== REX4, RNA exonuclease 4, Saccharomyces cerevisiae ==

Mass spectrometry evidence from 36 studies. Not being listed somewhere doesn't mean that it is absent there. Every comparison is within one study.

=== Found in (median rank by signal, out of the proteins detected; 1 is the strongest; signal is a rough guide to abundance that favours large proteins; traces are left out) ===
- cultured cells — no. 1800 of 3800 (28 studies, middle half 1500 to 2200)

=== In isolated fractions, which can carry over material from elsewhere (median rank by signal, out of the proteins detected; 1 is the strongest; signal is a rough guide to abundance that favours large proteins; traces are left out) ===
- cultured cells, 78,000 g pellet — no. 580 of 2800 (1 study)
- cultured cells, chromatin — no. 750 of 4300 (2 studies, 400 to 1100)
- cultured cells, insoluble fraction — no. 690 of 3300 (1 study)
- cultured cells, 24,000 g pellet — no. 930 of 3400 (1 study)

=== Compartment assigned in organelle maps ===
- nucleus — yeast cells

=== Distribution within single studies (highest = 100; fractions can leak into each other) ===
- fractions of cultured cells: 78,000 g pellet 100, 24,000 g pellet 60, 12,000 g pellet 44, 1,000 g pellet 42, down to cytosol 16

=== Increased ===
- 30 min recovery vs YPE growth, wild type, in Saccharomyces cerevisiae cells: 2.2× (n=3)
- 2 h recovery vs YPE growth, wild type, in Saccharomyces cerevisiae cells: 3.1× (n=3)

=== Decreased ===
- tunicamycin (4 h) vs untreated, in wild-type Saccharomyces cerevisiae cells grown in SCD medium: 11× (n=4)
- rpn4 deletion vs wild type, both untreated, in wild-type Saccharomyces cerevisiae cells grown in SCD medium: 1.8× (n=4)
- tunicamycin (4 h) vs untreated, in rpn4 deletion cells, in wild-type Saccharomyces cerevisiae cells grown in SCD medium: 6.4× (n=4)
- 42 °C for 30 min vs 25 °C, in soluble fraction of Saccharomyces cerevisiae cultures: 4.9× (n=6)
- 37 °C for 30 min then recovery at 25 °C vs 25 °C, in soluble fraction of Saccharomyces cerevisiae cultures: 2.4× (n=3)
- 46 °C for 10 min vs 25 °C, in soluble fraction of Saccharomyces cerevisiae cultures: 6× (n=3)
- Zeocin vs untreated, in wild-type cells, in chromatin fraction of alpha-factor G1-arrested Saccharomyces cerevisiae cells: 1.3× (n=3)
- 42 °C for 60 min vs 25 °C, Hsf1-depleted Msn2/4-deleted cells, in Saccharomyces cerevisiae cells: quantified only in Mutant soluble 25C (n=3)
- 37 °C for 60 min vs 25 °C, Hsf1-depleted Msn2/4-deleted cells, in Saccharomyces cerevisiae cells: quantified only in Mutant soluble 25C (n=3)
- Hsf1 depletion with Msn2/Msn4 deletion vs wild type, at 37 °C for 60 min, in Saccharomyces cerevisiae cells: 1.7× (n=3)
- Hsf1 depletion with Msn2/Msn4 deletion vs control strain, at 42 °C for 30 min, in Saccharomyces cerevisiae anchor-away strain cells: 1.9× (n=3)
- 2 h glycerol at 37°C vs glucose, wild type, in Saccharomyces cerevisiae BY4741 cells: 1.6× (n=4)
- desiccated and rehydrated soluble fraction vs total lysate, in clarified lysate of Saccharomyces cerevisiae BY4742 cells from log-phase culture: 1.8× (n=3)
- 8 mM DTT (2 h) vs untreated, in whole-cell homogenate of Saccharomyces cerevisiae (strain SSY122) cells grown in SCD medium: 2× (n=3)
- 2 ug/ml tunicamycin (3 h) vs untreated, in whole-cell homogenate of Saccharomyces cerevisiae (strain SSY122) cells grown in SCD medium: 2.6× (n=3)
- ethanol vs glucose as carbon source, wild type, in Saccharomyces cerevisiae cells: quantified only in WT glucose (n=4)

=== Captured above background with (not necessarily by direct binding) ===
- telomeric DNA bait vs control DNA bait pull-down, in pull-downs with DNA baits from soluble protein extracts of telomerase-negative (tlc1) Saccharomyces cerevisiae cells at senescence: 44× (n=4)
- Lsm1-TAP pull-down vs total extract, in TAP-tag purifications from Saccharomyces cerevisiae cells vs total protein extract of Saccharomyces cerevisiae cells: 64× (n=3)
- Lsm7-TAP pull-down vs total extract, in TAP-tag purifications from Saccharomyces cerevisiae cells vs total protein extract of Saccharomyces cerevisiae cells: 160× (n=3)
- Pab1-TAP pull-down vs total extract, in TAP-tag purifications from Saccharomyces cerevisiae cells vs total protein extract of Saccharomyces cerevisiae cells: 28× (n=3)
- Pat1-TAP pull-down vs total extract, in TAP-tag purifications from Saccharomyces cerevisiae cells vs total protein extract of Saccharomyces cerevisiae cells: 86× (n=3)

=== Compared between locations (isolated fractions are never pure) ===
- pellet vs supernatant fraction, unstressed, in high-speed sedimentation fractions of cross-linked lysate of Saccharomyces cerevisiae cells expressing Myc-tagged Tpk3: quantified only in pellet unstressed (n=3)

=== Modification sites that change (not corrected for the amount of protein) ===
- S93 phosphorylation (Q08237): nitrogen starvation vs exponential growth, wild type, in Saccharomyces cerevisiae wild-type cells grown in synthetic dextrose complete medium: 2.4× lower (n=6)